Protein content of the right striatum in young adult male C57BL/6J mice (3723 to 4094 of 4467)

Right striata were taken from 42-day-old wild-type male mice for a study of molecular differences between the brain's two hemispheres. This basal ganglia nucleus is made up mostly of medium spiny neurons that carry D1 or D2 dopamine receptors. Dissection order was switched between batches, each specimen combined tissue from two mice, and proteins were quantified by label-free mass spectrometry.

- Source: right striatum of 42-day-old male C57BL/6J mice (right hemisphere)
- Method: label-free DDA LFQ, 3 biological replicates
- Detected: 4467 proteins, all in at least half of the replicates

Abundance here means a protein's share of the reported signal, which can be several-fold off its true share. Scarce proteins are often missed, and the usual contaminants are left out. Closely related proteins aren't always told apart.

Rras (Ras-related protein R-Ras): 6.8 ppm; Mrpl50 (Large ribosomal subunit protein mL50): 6.8 ppm; Timmdc1 (Complex I assembly factor TIMMDC1, mitochondrial): 6.8 ppm; Prps2 (Ribose-phosphate pyrophosphokinase 2): 6.8 ppm; Mcrip1 (Mapk-regulated corepressor-interacting protein 1): 6.8 ppm; Rbfox3 (RNA binding protein fox-1 homolog 3): 6.8 ppm; Prpf40a (Pre-mRNA-processing factor 40 homolog A): 6.8 ppm; Grk6 (G protein-coupled receptor kinase 6): 6.8 ppm; Gcat (2-amino-3-ketobutyrate coenzyme A ligase, mitochondrial): 6.7 ppm; Kidins220 (Kinase D-interacting substrate 220): 6.7 ppm; Uckl1 (Uridine-cytidine kinase-like 1): 6.7 ppm; Serpina1b (Alpha-1-antitrypsin 1-2): 6.7 ppm; Agpat4 (1-acyl-sn-glycerol-3-phosphate acyltransferase delta): 6.7 ppm; Eif4e2 (Eukaryotic translation initiation factor 4E type 2): 6.6 ppm; Mrps34 (Small ribosomal subunit protein mS34): 6.6 ppm; Snrpf (Small nuclear ribonucleoprotein F): 6.6 ppm; Smc1a (Structural maintenance of chromosomes protein 1A): 6.6 ppm; Pik3r2 (Phosphatidylinositol 3-kinase regulatory subunit beta): 6.6 ppm; Ephb6 (Ephrin type-B receptor 6): 6.6 ppm; Sowaha (Ankyrin repeat domain-containing protein SOWAHA): 6.6 ppm; Lyst (Lysosomal-trafficking regulator): 6.6 ppm; Arf2 (ADP-ribosylation factor 2): 6.6 ppm; Tsc22d2 (TSC22 domain family protein 2): 6.6 ppm; Cd34 (Hematopoietic progenitor cell antigen CD34): 6.5 ppm.
C1qb (Complement C1q subcomponent subunit B): 6.5 ppm; Stk11 (Serine/threonine-protein kinase STK11): 6.5 ppm; Trappc5 (Trafficking protein particle complex subunit 5): 6.5 ppm; Osbpl11 (Oxysterol-binding protein-related protein 11): 6.5 ppm; Aldh3b1 (Aldehyde dehydrogenase family 3 member B1): 6.5 ppm; Mcfd2 (Multiple coagulation factor deficiency protein 2 homolog): 6.5 ppm; Mrps16 (Small ribosomal subunit protein bS16m): 6.5 ppm; Eny2 (Transcription and mRNA export factor ENY2): 6.5 ppm; Rell2 (RELT-like protein 2): 6.5 ppm; Trip12 (E3 ubiquitin-protein ligase TRIP12): 6.5 ppm; Plrg1 (Pleiotropic regulator 1): 6.5 ppm; Tmem35a (Novel acetylcholine receptor chaperone): 6.4 ppm; Crabp1 (Cellular retinoic acid-binding protein 1): 6.4 ppm; Lysmd1 (LysM and putative peptidoglycan-binding domain-containing protein 1): 6.4 ppm; Nars2 (Asparaginyl-tRNA synthetase): 6.4 ppm; Map4k4 (Mitogen-activated protein kinase kinase kinase kinase 4): 6.4 ppm; Cnpy3 (Protein canopy homolog 3): 6.4 ppm; Adi1 (Acireductone dioxygenase): 6.4 ppm; Nup98 (Nuclear pore complex protein Nup98-Nup96): 6.4 ppm; Dr1 (Protein Dr1): 6.4 ppm; Ankh (Mineralization regulator ANKH): 6.4 ppm; Mindy2 (Ubiquitin carboxyl-terminal hydrolase MINDY-2): 6.4 ppm; Larp6 (La-related protein 6): 6.3 ppm; Emb (Embigin): 6.3 ppm.
Slc18a3 (Vesicular acetylcholine transporter): 6.3 ppm; Sco1 (Protein SCO1 homolog, mitochondrial): 6.3 ppm; Arc (Activity-regulated cytoskeleton-associated protein): 6.3 ppm; Lrfn4 (Leucine-rich repeat and fibronectin type-III domain-containing protein 4): 6.3 ppm; Mrps5 (Small ribosomal subunit protein uS5m): 6.3 ppm; Ptprj (Receptor-type tyrosine-protein phosphatase eta): 6.3 ppm, found in 2 of 3; Ctsz (Cathepsin Z): 6.3 ppm; Tomm5 (Mitochondrial import receptor subunit TOM5 homolog): 6.2 ppm; Supt5h (Transcription elongation factor SPT5): 6.2 ppm; Upf2 (Regulator of nonsense transcripts 2): 6.2 ppm; Mrps28 (Small ribosomal subunit protein bS1m): 6.2 ppm; Washc4 (WASH complex subunit 4): 6.2 ppm; Ube2a (Ubiquitin-conjugating enzyme E2 A): 6.2 ppm; Aida (Axin interactor, dorsalization-associated protein): 6.2 ppm; Trappc1 (Trafficking protein particle complex subunit 1): 6.2 ppm; Cpeb3 (Cytoplasmic polyadenylation element-binding protein 3): 6.2 ppm; Celf4 (CUGBP Elav-like family member 4): 6.2 ppm; Prpf6 (Pre-mRNA-processing factor 6): 6.2 ppm; Ica1 (Islet cell autoantigen 1): 6.1 ppm; Capn1 (Calpain-1 catalytic subunit): 6.1 ppm; Elac2 (Zinc phosphodiesterase ELAC protein 2): 6.1 ppm; Vps36 (Vacuolar protein-sorting-associated protein 36): 6.1 ppm; Stat5b (Signal transducer and activator of transcription 5B): 6.1 ppm, found in 2 of 3; Dcaf7 (DDB1- and CUL4-associated factor 7): 6.1 ppm, found in 2 of 3.
Lemd3 (Inner nuclear membrane protein Man1): 6.1 ppm; Rprd1a (Regulation of nuclear pre-mRNA domain-containing protein 1A): 6.1 ppm; Ppp1r12b (Protein phosphatase 1 regulatory subunit 12B): 6.1 ppm; Uck1 (Uridine-cytidine kinase 1): 6.1 ppm; Bin2 (Bridging integrator 2): 6.1 ppm; Miga2 (Mitoguardin 2): 6.1 ppm; Stim2 (Stromal interaction molecule 2): 6.1 ppm; Scn1a (Sodium channel protein type 1 subunit alpha): 6.1 ppm; Prkab1 (5'-AMP-activated protein kinase subunit beta-1): 6 ppm, found in 2 of 3; Golph3 (Golgi phosphoprotein 3): 6 ppm; Cpne7 (Copine-7): 6 ppm, found in 2 of 3; Sdhaf2 (Succinate dehydrogenase assembly factor 2, mitochondrial): 6 ppm; Ttc9b (Tetratricopeptide repeat protein 9B): 6 ppm; Epg5 (Ectopic P granules protein 5 homolog): 6 ppm; Lsm3 (U6 snRNA-associated Sm-like protein LSm3): 6 ppm, found in 2 of 3; Mrpl13 (Large ribosomal subunit protein uL13m): 6 ppm; Pla2g15 (Lysosomal phospholipase A and acyltransferase): 5.9 ppm; Ppp1r3f (Protein phosphatase 1 regulatory subunit 3F): 5.9 ppm; Hdac5 (Histone deacetylase 5): 5.9 ppm, found in 2 of 3; Slc4a7 (Anion exchange protein): 5.9 ppm; Ncoa7 (Nuclear receptor coactivator 7): 5.9 ppm; Slc4a1 (Band 3 anion transport protein): 5.9 ppm; Naprt (Nicotinate phosphoribosyltransferase): 5.9 ppm; Tubgcp2 (Gamma-tubulin complex component 2): 5.9 ppm.
Acbd3 (Golgi resident protein GCP60): 5.9 ppm, found in 2 of 3; Smarce1 (SWI/SNF-related matrix-associated actin-dependent regulator of chromatin subfamily E member 1): 5.9 ppm; Nova1 (RNA-binding protein Nova-1): 5.9 ppm; Lsm4 (U6 snRNA-associated Sm-like protein LSm4): 5.9 ppm; Ajap1 (Adherens junction-associated protein 1): 5.9 ppm; Grip1 (Glutamate receptor-interacting protein 1): 5.9 ppm; Tgm2 (Protein-glutamine gamma-glutamyltransferase 2): 5.8 ppm; Fam120c (Constitutive coactivator of PPAR-gamma-like protein 2): 5.8 ppm; Selenof (Selenoprotein F): 5.8 ppm; Cnnm2 (Metal transporter CNNM2): 5.8 ppm; Dennd10 (DENN domain-containing protein 10): 5.8 ppm; Elp4 (Elongator complex protein 4): 5.8 ppm; Poldip3 (Polymerase delta-interacting protein 3): 5.8 ppm; Gjc3 (Gap junction gamma-3 protein): 5.8 ppm; Uqcc2 (Ubiquinol-cytochrome c reductase complex assembly factor 2): 5.8 ppm; Commd1 (COMM domain-containing protein 1): 5.8 ppm; Minpp1 (Multiple inositol polyphosphate phosphatase 1): 5.8 ppm; Atrn (Attractin): 5.8 ppm; Ndufaf1 (Complex I intermediate-associated protein 30, mitochondrial): 5.7 ppm; Lrrc4c (Leucine-rich repeat-containing protein 4C): 5.7 ppm; Copz1 (Coatomer subunit zeta-1): 5.7 ppm; Itch (E3 ubiquitin-protein ligase Itchy): 5.7 ppm; Kcnk1 (Potassium channel subfamily K member 1): 5.7 ppm; Ptp4a2 (Protein tyrosine phosphatase type IVA 2): 5.7 ppm.
Cdkn2aip (CDKN2A-interacting protein): 5.7 ppm; Clic1 (Chloride intracellular channel protein 1): 5.7 ppm, found in 2 of 3; Foxo1 (Forkhead box protein O1): 5.7 ppm; Chchd2 (Coiled-coil-helix-coiled-coil-helix domain-containing protein 2): 5.7 ppm; Nenf (Neudesin): 5.7 ppm; Plcxd3 (PI-PLC X domain-containing protein 3): 5.6 ppm; Mia3 (Transport and Golgi organization protein 1 homolog): 5.6 ppm; Dhx29 (ATP-dependent RNA helicase DHX29): 5.6 ppm; Mrpl27 (Large ribosomal subunit protein bL27m): 5.6 ppm; Bmpr2 (Bone morphogenetic protein receptor type-2): 5.6 ppm; Prpf4 (U4/U6 small nuclear ribonucleoprotein Prp4): 5.6 ppm; Mmaa (Methylmalonic aciduria type A homolog, mitochondrial): 5.6 ppm; Dctn5 (Dynactin subunit 5): 5.6 ppm, found in 2 of 3; Tomm7 (Mitochondrial import receptor subunit TOM7 homolog): 5.6 ppm; Plppr1 (Phospholipid phosphatase-related protein type 1): 5.6 ppm; Lgals1 (Galectin-1): 5.6 ppm; Ptgfrn (Prostaglandin F2 receptor negative regulator): 5.6 ppm; Hmga1 (High mobility group protein HMG-I/HMG-Y): 5.6 ppm; Lsm8 (U6 snRNA-associated Sm-like protein LSm8): 5.6 ppm, found in 2 of 3; Pkn1 (Serine/threonine-protein kinase N1): 5.6 ppm; Sumo1 (Small ubiquitin-related modifier 1): 5.5 ppm; Pigt (GPI-anchor transamidase component PIGT): 5.5 ppm; Enpp2 (Autotaxin): 5.5 ppm, found in 2 of 3; Lamp1 (Lysosome-associated membrane glycoprotein 1): 5.5 ppm, found in 2 of 3.
Rasgrp1 (RAS guanyl-releasing protein 1): 5.5 ppm; Luzp1 (Leucine zipper protein 1): 5.5 ppm; Speg (Striated muscle-specific serine/threonine-protein kinase): 5.5 ppm; D3Ertd751e (UPF0462 protein C4orf33 homolog): 5.5 ppm; Znf365 (Protein ZNF365): 5.5 ppm; Apba2 (Amyloid-beta A4 precursor protein-binding family A member 2): 5.5 ppm; Thyn1 (Thymocyte nuclear protein 1): 5.4 ppm; Nmnat3 (Nicotinamide/nicotinic acid mononucleotide adenylyltransferase 3): 5.4 ppm; Wdr91 (WD repeat-containing protein 91): 5.4 ppm; Apip (Methylthioribulose-1-phosphate dehydratase): 5.4 ppm; Adgrb2 (Adhesion G protein-coupled receptor B2): 5.4 ppm; Niban2 (Protein Niban 2): 5.4 ppm; Lzic (Protein LZIC): 5.4 ppm, found in 2 of 3; Abhd17c (Alpha/beta hydrolase domain-containing protein 17C): 5.4 ppm; Stx8 (Syntaxin-8): 5.4 ppm; Vldlr (Very low-density lipoprotein receptor): 5.4 ppm; Mrps17 (Small ribosomal subunit protein uS17m): 5.4 ppm, found in 2 of 3; Gabra2 (Gamma-aminobutyric acid receptor subunit alpha-2): 5.4 ppm; Phlpp1 (PH domain leucine-rich repeat-containing protein phosphatase 1): 5.4 ppm; Rabgap1l (Rab GTPase-activating protein 1-like): 5.4 ppm; Fkbp1b (Peptidyl-prolyl cis-trans isomerase FKBP1B): 5.4 ppm; Mta2 (Metastasis-associated protein MTA2): 5.4 ppm; Adcy3 (Adenylate cyclase type 3): 5.4 ppm; Smndc1 (Survival of motor neuron-related-splicing factor 30): 5.3 ppm.
Iqcb1 (IQ calmodulin-binding motif-containing protein 1): 5.3 ppm; Surf1 (Surfeit locus protein 1): 5.3 ppm, found in 2 of 3; Slc20a2 (Sodium-dependent phosphate transporter 2): 5.3 ppm; Miga1 (Mitoguardin 1): 5.3 ppm; Stx4 (Syntaxin-4): 5.3 ppm; Ctnnbl1 (Beta-catenin-like protein 1): 5.3 ppm; Akt1s1 (Proline-rich AKT1 substrate 1): 5.3 ppm; C3 (Complement C3): 5.3 ppm; Naga (Alpha-N-acetylgalactosaminidase): 5.3 ppm; Commd3 (COMM domain-containing protein 3): 5.3 ppm; Rpp14 (Ribonuclease P 14 subunit (Human)): 5.3 ppm, found in 2 of 3; Mydgf (Myeloid-derived growth factor): 5.3 ppm; Retreg2 (Reticulophagy regulator 2): 5.3 ppm; Entpd1 (Ectonucleoside triphosphate diphosphohydrolase 1): 5.3 ppm; Nap1l5 (Nucleosome assembly protein 1-like 5): 5.3 ppm; Emc4 (ER membrane protein complex subunit 4): 5.3 ppm; Derl1 (Derlin-1): 5.3 ppm; Amfr (E3 ubiquitin-protein ligase AMFR): 5.2 ppm; Cpd (Carboxypeptidase D): 5.2 ppm; Cyth1 (Cytohesin-1): 5.2 ppm; H1-2 (Histone H1.2): 5.2 ppm; Rnf7 (RING-box protein 2): 5.2 ppm; Srp9 (Signal recognition particle 9 kDa protein): 5.2 ppm; S1pr1 (Sphingosine 1-phosphate receptor 1): 5.2 ppm, found in 2 of 3.
1810009N02Rik (Uncharacterized protein): 5.2 ppm, found in 2 of 3; Mycbp2 (E3 ubiquitin-protein ligase MYCBP2): 5.2 ppm; Ttc3 (E3 ubiquitin-protein ligase TTC3): 5.2 ppm; Usp32 (Ubiquitin carboxyl-terminal hydrolase 32): 5.2 ppm; Tyro3 (Tyrosine-protein kinase receptor TYRO3): 5.1 ppm; Lims1 (LIM and senescent cell antigen-like-containing domain protein 1): 5.1 ppm; Eif5a2 (Eukaryotic translation initiation factor 5A-2): 5.1 ppm; Ttc9c (Tetratricopeptide repeat protein 9C): 5.1 ppm; Armh3 (Armadillo-like helical domain-containing protein 3): 5 ppm; Rtn4r (Reticulon-4 receptor): 5 ppm; Map2k7 (Dual specificity mitogen-activated protein kinase kinase 7): 5 ppm; Sf3b6 (Splicing factor 3B subunit 6): 5 ppm, found in 2 of 3; Rabggtb (Geranylgeranyl transferase type-2 subunit beta): 5 ppm; Mrpl19 (Large ribosomal subunit protein bL19m): 5 ppm, found in 2 of 3; Dtnb (Dystrobrevin beta): 5 ppm, found in 2 of 3; Mb21d2 (Nucleotidyltransferase MB21D2): 5 ppm; Cntnap4 (Contactin-associated protein-like 4): 5 ppm; Fuom (Fucose mutarotase): 5 ppm, found in 2 of 3; Ccdc85c (Coiled-coil domain-containing protein 85C): 5 ppm; Plpp6 (Polyisoprenoid diphosphate/phosphate phosphohydrolase PLPP6): 5 ppm; Aars2 (Alanine--tRNA ligase, mitochondrial): 5 ppm, found in 2 of 3; Glb1 (Beta-galactosidase): 4.9 ppm; Abcb9 (ABC-type oligopeptide transporter ABCB9): 4.9 ppm; Rnf31 (E3 ubiquitin-protein ligase RNF31): 4.9 ppm.
Tbc1d9b (TBC1 domain family member 9B): 4.9 ppm, found in 2 of 3; Phospho1 (Phosphoethanolamine/phosphocholine phosphatase): 4.9 ppm; Tbl2 (Transducin beta-like protein 2): 4.9 ppm; Tpd52l1 (Tumor protein D53): 4.9 ppm; Tmem143 (Transmembrane protein 143): 4.8 ppm; Ufsp2 (Ufm1-specific protease 2): 4.8 ppm; Scn3b (Sodium channel regulatory subunit beta-3): 4.8 ppm; Zmym3 (Zinc finger MYM-type protein 3): 4.8 ppm; Nup155 (Nuclear pore complex protein Nup155): 4.8 ppm; Spast (Spastin): 4.8 ppm, found in 2 of 3; Stambp (STAM-binding protein): 4.8 ppm; Hlcs (Biotin--protein ligase): 4.8 ppm; Nudcd2 (NudC domain-containing protein 2): 4.8 ppm, found in 2 of 3; Q9D7E4 (UPF0449 protein C19orf25 homolog): 4.8 ppm; Cx3cl1 (Fractalkine): 4.8 ppm; Sun1 (SUN domain-containing protein 1): 4.8 ppm; Fam163b (Protein FAM163B): 4.7 ppm; Syt11 (Synaptotagmin-11): 4.7 ppm, found in 2 of 3; Q9D9H8 (Mitochondrial protein C2orf69 homolog): 4.7 ppm; Akt2 (RAC-beta serine/threonine-protein kinase): 4.7 ppm; Trappc4 (Trafficking protein particle complex subunit 4): 4.7 ppm; Fam98a (Protein FAM98A): 4.7 ppm; Gab1 (GRB2-associated-binding protein 1): 4.7 ppm; Sephs2 (Selenide, water dikinase 2): 4.7 ppm.
Ankrd46 (Ankyrin repeat domain-containing protein 46): 4.7 ppm; Akap8l (A-kinase anchor protein 8-like): 4.7 ppm; Rdh11 (Retinol dehydrogenase 11): 4.7 ppm; Znfx1 (NFX1-type zinc finger-containing protein 1): 4.7 ppm; Tubgcp3 (Gamma-tubulin complex component 3): 4.6 ppm; Jmy (Junction-mediating and -regulatory protein): 4.6 ppm; Ubl3 (Ubiquitin-like protein 3): 4.6 ppm; Cuedc2 (CUE domain-containing protein 2): 4.6 ppm; Aftph (Aftiphilin): 4.6 ppm; Chkb (Choline/ethanolamine kinase): 4.6 ppm; Mcf2l (Guanine nucleotide exchange factor DBS): 4.6 ppm; Prmt8 (Protein arginine N-methyltransferase 8): 4.6 ppm; Mrpl44 (Large ribosomal subunit protein mL44): 4.6 ppm; Luc7l (Putative RNA-binding protein Luc7-like 1): 4.6 ppm; Msto1 (Protein misato homolog 1): 4.6 ppm; Mctp1 (Multiple C2 and transmembrane domain-containing protein 1): 4.5 ppm; Smim12 (Small integral membrane protein 12): 4.5 ppm; Ik (Protein Red): 4.5 ppm; Slc22a23 (Solute carrier family 22 member 23): 4.5 ppm; Sorcs1 (VPS10 domain-containing receptor SorCS1): 4.5 ppm; Drg1 (Developmentally-regulated GTP-binding protein 1): 4.5 ppm; Pam (Peptidyl-glycine alpha-amidating monooxygenase): 4.5 ppm, found in 2 of 3; Mtrex (Exosome RNA helicase MTR4): 4.5 ppm, found in 2 of 3; Rbsn (Rabenosyn-5): 4.5 ppm.
Hspbp1 (Hsp70-binding protein 1): 4.5 ppm, found in 2 of 3; Ppp1r14b (Protein phosphatase 1 regulatory subunit 14B): 4.5 ppm; Snx16 (Sorting nexin-16): 4.4 ppm; Dpp7 (Dipeptidyl peptidase 2): 4.4 ppm; Mto1 (5-taurinomethyluridine-[tRNA] synthase subunit MTO1, mitochondrial): 4.4 ppm; Naa20 (N-alpha-acetyltransferase 20): 4.4 ppm; Vamp7 (Vesicle-associated membrane protein 7): 4.4 ppm; Ulk3 (Serine/threonine-protein kinase ULK3): 4.4 ppm; Creld2 (Protein disulfide isomerase Creld2): 4.4 ppm; Lpp (Lipoma-preferred partner homolog): 4.4 ppm; Pitpnm3 (Membrane-associated phosphatidylinositol transfer protein 3): 4.4 ppm, found in 2 of 3; Adcy2 (Adenylate cyclase type 2): 4.4 ppm; Znf428 (Zinc finger protein 428): 4.4 ppm; Smpdl3a (Cyclic GMP-AMP phosphodiesterase SMPDL3A): 4.4 ppm, found in 2 of 3; Sec14l1 (SEC14-like protein 1): 4.4 ppm; Mertk (Tyrosine-protein kinase Mer): 4.4 ppm; Cpox (Oxygen-dependent coproporphyrinogen-III oxidase, mitochondrial): 4.4 ppm, found in 2 of 3; Pank2 (Pantothenate kinase 2, mitochondrial): 4.3 ppm; Rps6ka4 (Ribosomal protein S6 kinase alpha-4): 4.3 ppm, found in 2 of 3; Golga4 (Golgin subfamily A member 4): 4.3 ppm, found in 2 of 3; Slc9a7 (Sodium/hydrogen exchanger 7): 4.3 ppm; Dars2 (Aspartate--tRNA ligase, mitochondrial): 4.3 ppm; Borcs7 (BLOC-1-related complex subunit 7): 4.3 ppm; Fam234b (Protein FAM234B): 4.3 ppm.
Nup58 (Nucleoporin p58/p45): 4.3 ppm; Paox (Peroxisomal N(1)-acetyl-spermine/spermidine oxidase): 4.3 ppm; Dnajc19 (Mitochondrial import inner membrane translocase subunit TIM14): 4.3 ppm; Epb4.1l1 (Band 4.1-like protein 1): 4.3 ppm; Shf (SH2 domain-containing adapter protein F): 4.3 ppm; Ces1c (Carboxylesterase 1C): 4.3 ppm; Gpc6 (Glypican-6): 4.3 ppm; Gopc (Golgi-associated PDZ and coiled-coil motif-containing protein): 4.3 ppm; Ca10 (Carbonic anhydrase-related protein 10): 4.2 ppm; Alg1 (Chitobiosyldiphosphodolichol beta-mannosyltransferase): 4.2 ppm; Osbpl9 (Oxysterol-binding protein-related protein 9): 4.2 ppm; Garnl3 (GTPase-activating Rap/Ran-GAP domain-like protein 3): 4.2 ppm, found in 2 of 3; P4htm (Transmembrane prolyl 4-hydroxylase): 4.2 ppm; Smcr8 (Guanine nucleotide exchange protein SMCR8): 4.2 ppm; Mrps33 (Small ribosomal subunit protein mS33): 4.2 ppm; Slc25a24 (Mitochondrial adenyl nucleotide antiporter SLC25A24): 4.2 ppm; Grik3 (Glutamate receptor ionotropic, kainate 3): 4.2 ppm; Ghitm (Growth hormone-inducible transmembrane protein): 4.2 ppm; Il1rapl1 (Interleukin-1 receptor accessory protein-like 1): 4.2 ppm; Gc (Vitamin D-binding protein): 4.2 ppm; Ferry3 (FERRY endosomal RAB5 effector complex subunit 3): 4.2 ppm; Slc39a12 (Zinc transporter ZIP12): 4.2 ppm; Celsr2 (Cadherin EGF LAG seven-pass G-type receptor 2): 4.2 ppm; Mrpl32 (Large ribosomal subunit protein bL32m): 4.2 ppm.
Slc35a4 (Probable UDP-sugar transporter protein SLC35A4): 4.2 ppm, found in 2 of 3; Hdhd5 (Haloacid dehalogenase-like hydrolase domain-containing 5): 4.2 ppm; Aacs (Acetoacetyl-CoA synthetase): 4.1 ppm; Ythdf3 (YTH domain-containing family protein 3): 4.1 ppm; Lamb1 (Laminin subunit beta-1): 4.1 ppm; Ss18l1 (Calcium-responsive transactivator): 4.1 ppm; Enpp4 (Bis(5'-adenosyl)-triphosphatase enpp4): 4.1 ppm, found in 2 of 3; Mylk (Myosin light chain kinase, smooth muscle): 4 ppm; Arl2 (ADP-ribosylation factor-like protein 2): 4 ppm; Polr2b (DNA-directed RNA polymerase II subunit RPB2): 4 ppm; Coq3 (Ubiquinone biosynthesis O-methyltransferase, mitochondrial): 4 ppm; Edf1 (Endothelial differentiation-related factor 1): 4 ppm, found in 2 of 3; Ube2d1 (Ubiquitin-conjugating enzyme E2 D1): 4 ppm, found in 2 of 3; Pars2 (Probable proline--tRNA ligase, mitochondrial): 4 ppm, found in 2 of 3; Ksr2 (Kinase suppressor of Ras 2): 4 ppm; Meak7 (MTOR-associated protein MEAK7): 4 ppm; Bcap29 (B-cell receptor-associated protein 29): 4 ppm; Raver1 (Ribonucleoprotein PTB-binding 1): 4 ppm; Rad21 (Double-strand-break repair protein rad21 homolog): 4 ppm; Spry2 (Protein sprouty homolog 2): 4 ppm; Unc5a (Netrin receptor UNC5A): 4 ppm, found in 2 of 3; Hmgb2 (High mobility group protein B2): 4 ppm, found in 2 of 3; Kif1b (Kinesin-like protein KIF1B): 4 ppm; Castor2 (Cytosolic arginine sensor for mTORC1 subunit 2): 3.9 ppm.
Vps26c (Vacuolar protein sorting-associated protein 26C): 3.9 ppm; Coq7 (NADPH-dependent 3-demethoxyubiquinone 3-hydroxylase, mitochondrial): 3.9 ppm, found in 2 of 3; Tmem178b (Transmembrane protein 178B): 3.9 ppm; Rtn4rl2 (Reticulon-4 receptor-like 2): 3.9 ppm; Grid2 (Glutamate receptor ionotropic, delta-2): 3.9 ppm, found in 2 of 3; Lrrtm4 (Leucine-rich repeat transmembrane neuronal protein 4): 3.9 ppm; Stat3 (Signal transducer and activator of transcription 3): 3.9 ppm, found in 2 of 3; Ranbp6 (Ran-binding protein 6): 3.9 ppm; Ap3m1 (AP-3 complex subunit mu-1): 3.9 ppm, found in 2 of 3; Retreg3 (Reticulophagy regulator 3): 3.9 ppm; Tle1 (Transducin-like enhancer protein 1): 3.9 ppm, found in 2 of 3; Fcho1 (F-BAR domain only protein 1): 3.9 ppm, found in 2 of 3; Snap23 (Synaptosomal-associated protein 23): 3.9 ppm, found in 2 of 3; Mtr (Methionine synthase): 3.9 ppm; Smarca2 (SWI/SNF-related matrix-associated actin-dependent regulator of chromatin subfamily A member 2): 3.9 ppm, found in 2 of 3; Sbf2 (Myotubularin-related protein 13): 3.9 ppm; Fkbp5 (Peptidyl-prolyl cis-trans isomerase FKBP5): 3.8 ppm; Rnf11 (RING finger protein 11): 3.8 ppm, found in 2 of 3; Nek9 (Serine/threonine-protein kinase Nek9): 3.8 ppm; Gfod1 (Glucose-fructose oxidoreductase domain-containing protein 1): 3.8 ppm; Lsm14a (Protein LSM14 homolog A): 3.8 ppm, found in 2 of 3; Rnf123 (E3 ubiquitin-protein ligase RNF123): 3.8 ppm; Gabrd (Gamma-aminobutyric acid receptor subunit delta): 3.8 ppm; Cdk16 (Cyclin-dependent kinase 16): 3.8 ppm.
Pdyn (Proenkephalin-B): 3.8 ppm, found in 2 of 3; C1qc (Complement C1q subcomponent subunit C): 3.8 ppm; Stx17 (Syntaxin-17): 3.8 ppm; Fam151b (Protein FAM151B): 3.8 ppm; Fbrsl1 (Fibrosin-like 1): 3.8 ppm; Yy1/Yy2 (Transcriptional repressor protein YY1): 3.7 ppm; Skic2 (Superkiller complex protein 2): 3.7 ppm; Psme3 (Proteasome activator complex subunit 3): 3.7 ppm, found in 2 of 3; Tmeff2 (Tomoregulin-2): 3.7 ppm; Otulin (Ubiquitin thioesterase otulin): 3.7 ppm, found in 2 of 3; Tab1 (TGF-beta-activated kinase 1 and MAP3K7-binding protein 1): 3.7 ppm, found in 2 of 3; Lypd1 (Ly6/PLAUR domain-containing protein 1): 3.7 ppm.